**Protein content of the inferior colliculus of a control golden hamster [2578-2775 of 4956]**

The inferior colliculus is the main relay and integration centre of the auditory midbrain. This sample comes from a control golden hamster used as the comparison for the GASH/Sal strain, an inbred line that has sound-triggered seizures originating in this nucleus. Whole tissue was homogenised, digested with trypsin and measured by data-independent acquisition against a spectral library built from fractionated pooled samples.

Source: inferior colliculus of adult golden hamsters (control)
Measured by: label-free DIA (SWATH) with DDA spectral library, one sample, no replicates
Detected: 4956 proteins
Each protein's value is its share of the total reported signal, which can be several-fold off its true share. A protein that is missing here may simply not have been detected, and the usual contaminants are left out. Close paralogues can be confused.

rank	id	protein_name	abundance (ppm)
2578	A0A1U7QM00		9.2
2579	A0A3Q0DCY1		9.2
2580	Arfgap2	ADP-ribosylation factor GTPase-activating protein 2	9.2
2581	Rnf123	E3 ubiquitin-protein ligase RNF123	9.2
2582	Abcd3	ATP-binding cassette sub-family D member 3	9.2
2583	Crbn	Protein cereblon	9.1
2584	A0A1U8CLL8		9.1
2585	A0A3Q0CND9		9.1
2586	A0A1U8C197		9.1
2587	Mesd	LRP chaperone MESD	9.1
2588	A0A3Q0CE31		9.1
2589	Rraga	Ras-related GTP-binding protein	9.1
2590	Fam184a	Protein FAM184A isoform X2	9.1
2591	Chmp5	Charged multivesicular body protein 5	9.1
2592	Armt1	Sugar phosphate phosphatase	9.1
2593	Mrpl46	Large ribosomal subunit protein mL46	9.1
2594	Psmf1	Proteasome inhibitor PI31 subunit	9
2595	Amer2	APC membrane recruitment protein 2	9
2596	Lin7b	Protein lin-7 homolog	9
2597	L2hgdh	L-2-hydroxyglutarate dehydrogenase, mitochondrial	9
2598	A0A3Q0CY06		9
2599	Snx17	Sorting nexin-17	9
2600	Thrap3	Thyroid hormone receptor-associated protein 3	9
2601	A0A3Q0CTI4		8.9
2602	A0A3Q0CUD1		8.9
2603	Mrpl4	Large ribosomal subunit protein uL4m	8.9
2604	A0A1U7R8E1		8.9
2605	LOC101823712	U8 snoRNA-decapping enzyme	8.9
2606	A0A3Q0D7X3		8.9
2607	Ndufaf3	NADH dehydrogenase [ubiquinone] 1 alpha subcomplex assembly factor 3	8.9
2608	A0A3Q0CD08		8.8
2609	CUNH9orf64	Queuosine 5'-phosphate N-glycosylase/hydrolase	8.8
2610	A0A1U7R5N3		8.8
2611	Cyld	Ubiquitin carboxyl-terminal hydrolase CYLD	8.8
2612	A0A3Q0CCW7		8.8
2613	Gopc	Golgi-associated PDZ and coiled-coil motif-containing protein	8.8
2614	Mrpl23	Large ribosomal subunit protein uL23m	8.8
2615	Utrn	Utrophin	8.8
2616	A0A3Q0D2C5		8.8
2617	Cnn3	Calponin	8.7
2618	Fnbp1	Formin-binding protein 1 isoform X19	8.7
2619	Mrpl28	Large ribosomal subunit protein bL28m	8.7
2620	Nt5c	5'(3')-deoxyribonucleotidase, cytosolic type	8.7
2621	A0A3Q0DA28		8.7
2622	A0A1U8BE57		8.7
2623	Trappc1	Trafficking protein particle complex subunit	8.7
2624	A0A3Q0C9Q4		8.7
2625	A0A3Q0D1E9		8.7
2626	Pard3	Partitioning defective 3 homolog	8.7
2627	LOC101843704	Protein DDI1 homolog 2 isoform X2	8.7
2628	A0A1U8C801		8.7
2629	Bpgm	Phosphoglycerate mutase	8.6
2630	A0A3Q0CG89		8.6
2631	Fbxo3	F-box only protein 3 isoform X1	8.6
2632	A0A3Q0D0X2		8.6
2633	Thumpd3	tRNA (guanine(6)-N(2))-methyltransferase THUMP3	8.6
2634	Sec16a	Protein transport protein sec16	8.6
2635	Carmil2	Capping protein, Arp2/3 and myosin-I linker protein 2	8.6
2636	A0A3Q0CIX9		8.6
2637	Emc7	Endoplasmic reticulum membrane protein complex subunit 7	8.6
2638	Ppih	Peptidyl-prolyl cis-trans isomerase	8.6
2639	Armc1	Armadillo repeat-containing protein 1	8.6
2640	Fxr2	Fragile X mental retardation syndrome-related protein 2	8.6
2641	Trim32	E3 ubiquitin-protein ligase TRIM32	8.6
2642	Actr3b	Actin-related protein 3B isoform X1	8.5
2643	Camk2n1	Calcium/calmodulin-dependent protein kinase II inhibitor 1	8.5
2644	Pomgnt2	Protein O-linked-mannose beta-1,4-N-acetylglucosaminyltransferase 2	8.5
2645	Capn5	Calpain-5	8.5
2646	Eif2b2	Translation initiation factor eIF2B subunit beta	8.5
2647	Ckap4	Cytoskeleton-associated protein 4	8.5
2648	Pmm2	Phosphomannomutase	8.5
2649	Lman1	Protein ERGIC-53	8.5
2650	Sh3bgrl2	SH3 domain-binding glutamic acid-rich-like protein 2	8.5
2651	Usp46	Ubiquitin carboxyl-terminal hydrolase 46	8.4
2652	Rabif	Guanine nucleotide exchange factor MSS4	8.4
2653	Fundc2	FUN14 domain-containing protein 2	8.4
2654	A0A3Q0D7U2		8.4
2655	A0A3Q0CZ60		8.4
2656	A0A3Q0CJL7		8.4
2657	Raly	RNA-binding protein Raly isoform X2	8.4
2658	A0A3Q0D7Q8		8.4
2659	A0A1U7QIZ7		8.4
2660	A0A1U7R1L0		8.4
2661	A0A3Q0CQ96		8.4
2662	A0A3Q0DG47		8.3
2663	A0A3Q0CJ51		8.3
2664	A0A3Q0CB55		8.3
2665	C2cd2l	Phospholipid transfer protein C2CD2L isoform X2	8.3
2666	A0A1U8CML2		8.3
2667	A0A3Q0CD67		8.3
2668	Adcy5	Adenylate cyclase type 5	8.3
2669	A0A3Q0D741		8.3
2670	Trappc11	Trafficking protein particle complex subunit 11	8.3
2671	Hspbp1	Hsp70-binding protein 1	8.3
2672	Spg7	Mitochondrial inner membrane m-AAA protease component paraplegin	8.3
2673	Srsf10	Serine/arginine-rich splicing factor 10	8.3
2674	Cpsf6	Cleavage and polyadenylation specificity factor subunit 6	8.3
2675	A0A3Q0DC30		8.2
2676	Mlec	Malectin	8.2
2677	Col18a1	Collagen alpha-1(XVIII) chain isoform X4	8.2
2678	A0A1U7RHW4		8.2
2679	A0A3Q0D158		8.2
2680	A0A1U7RCY0		8.2
2681	Tgm2	Protein-glutamine gamma-glutamyltransferase 2	8.2
2682	Tinagl1	Tubulointerstitial nephritis antigen-like	8.2
2683	Oxnad1	Oxidoreductase NAD-binding domain-containing protein 1	8.2
2684	Rab31	Ras-related protein Rab-31 isoform X1	8.2
2685	Timm17b	Mitochondrial import inner membrane translocase subunit TIM17	8.1
2686	Tnc	Tenascin	8.1
2687	Kalrn	Kalirin	8.1
2688	Wdr6	tRNA (34-2'-O)-methyltransferase regulator WDR6	8.1
2689	Ccdc6	Coiled-coil domain-containing protein 6	8.1
2690	A0A3Q0CMX1		8.1
2691	Cnnm1	Metal transporter	8.1
2692	Mvd	Diphosphomevalonate decarboxylase	8.1
2693	A0A3Q0CHC5		8.1
2694	Hdhd5	Haloacid dehalogenase-like hydrolase domain-containing 5	8.1
2695	Cavin3	Caveolae-associated protein 3	8.1
2696	CUNH20orf27	Adipose-secreted signaling protein	8
2697	Nrbp2	Nuclear receptor-binding protein 2	8
2698	Tsg101	Tumor susceptibility gene 101 protein isoform X1	8
2699	Tbcel	Tubulin-specific chaperone cofactor E-like protein	8
2700	Clpb	Mitochondrial disaggregase	8
2701	Man2c1	alpha-mannosidase	8
2702	A0A3Q0CNC7		8
2703	Rae1	mRNA export factor	8
2704	Hdgf	Hepatoma-derived growth factor	8
2705	Slc9a3r2	Na(+)/H(+) exchange regulatory cofactor NHE-RF	8
2706	Gpd1	Glycerol-3-phosphate dehydrogenase [NAD(+)]	8
2707	Timm50	Mitochondrial import inner membrane translocase subunit TIM50	7.9
2708	Srsf11	Serine/arginine-rich splicing factor 11 isoform X4	7.9
2709	Mvk	Mevalonate kinase	7.9
2710	Luc7l3	Luc7-like protein	7.9
2711	Exog	Nuclease EXOG, mitochondrial	7.9
2712	Drg2	Developmentally-regulated GTP-binding protein 2	7.9
2713	Mrpl47	Large ribosomal subunit protein uL29m	7.9
2714	Chdh	Choline dehydrogenase	7.9
2715	Pitpnm2	Membrane-associated phosphatidylinositol transfer protein 2 isoform X1	7.9
2716	A0A3Q0DAC8		7.9
2717	A0A3Q0DB41		7.9
2718	A0A1U7Q8Z8		7.9
2719	A0A1U7Q2R4		7.9
2720	Xrn2	5'-3' exoribonuclease	7.9
2721	Usp11	Ubiquitin carboxyl-terminal hydrolase	7.9
2722	LOC101823805	Translational activator of cytochrome c oxidase 1	7.8
2723	Glyr1	Cytokine-like nuclear factor N-PAC	7.8
2724	Vti1b	Vesicle transport through interaction with t-SNAREs homolog 1B	7.8
2725	A0A3Q0DCM8		7.8
2726	Stx7	Syntaxin-7	7.8
2727	Pik3c3	Phosphatidylinositol 3-kinase catalytic subunit type 3	7.8
2728	A0A1U8BQY9		7.8
2729	Mpdu1	Mannose-P-dolichol utilization defect 1 protein	7.8
2730	Ccz1	Vacuolar fusion protein CCZ1 homolog	7.8
2731	A0A3Q0CND2		7.7
2732	Sgtb	Small glutamine-rich tetratricopeptide repeat-containing protein beta	7.7
2733	Mcu	Calcium uniporter protein	7.7
2734	A0A1U7QQZ2		7.7
2735	LOC101833601	ADP-ribosylation factor-like protein 3	7.7
2736	A0A3Q0D4E5		7.7
2737	A0A3Q0CSX8		7.7
2738	LOC101843673	Mitochondrial chaperone BCS1	7.7
2739	A0A3Q0CGZ2		7.7
2740	A0A1U8CC89		7.6
2741	A0A3Q0D5A6		7.6
2742	A0A3Q0CRS5		7.6
2743	Abcf1	ATP-binding cassette sub-family F member 1	7.6
2744	Lrpap1	Alpha-2-macroglobulin receptor-associated protein	7.6
2745	A0A1U8BSQ8		7.6
2746	Nup54	Nuclear pore complex protein Nup54	7.6
2747	CUNH19orf66	Repressor of yield of DENV protein	7.6
2748	Ugt8	2-hydroxyacylsphingosine 1-beta-galactosyltransferase	7.6
2749	A0A3Q0CSJ2		7.6
2750	A0A1U7R9K9		7.6
2751	Nif3l1	NIF3-like protein 1	7.6
2752	Mapk9	Stress-activated protein kinase JNK	7.6
2753	Slc22a23	Solute carrier family 22 member 23 isoform X1	7.6
2754	Shmt1	Serine hydroxymethyltransferase	7.6
2755	Dnaja4	DnaJ homolog subfamily A member 4 isoform X1	7.6
2756	Vps33b	Vacuolar protein sorting-associated protein 33B	7.6
2757	IDI1	Isopentenyl-diphosphate Delta-isomerase 1	7.6
2758	A0A3Q0CIM2		7.6
2759	A0A3Q0D8Q6		7.6
2760	Sdr39u1	Epimerase family protein SDR39U1	7.6
2761	Slc30a3	Probable proton-coupled zinc antiporter SLC30A3	7.5
2762	Wdr61	Superkiller complex protein 8	7.5
2763	Fxn	Frataxin, mitochondrial	7.5
2764	Rnf114	E3 ubiquitin-protein ligase RNF114	7.5
2765	A0A3Q0CPZ4		7.5
2766	Prkab2	5'-AMP-activated protein kinase subunit beta-2 isoform X1	7.5
2767	Lman2	Vesicular integral-membrane protein VIP36	7.4
2768	A0A3Q0D255		7.4
2769	Selenot	Selenoprotein T	7.4
2770	A0A3Q0D9S4		7.4
2771	A0A3Q0DD80		7.4
2772	Tbc1d8b	TBC1 domain family member 8B	7.4
2773	Gpx1	Glutathione peroxidase	7.4
2774	A0A3Q0CSU7		7.4
2775	Wnk2	non-specific serine/threonine protein kinase	7.4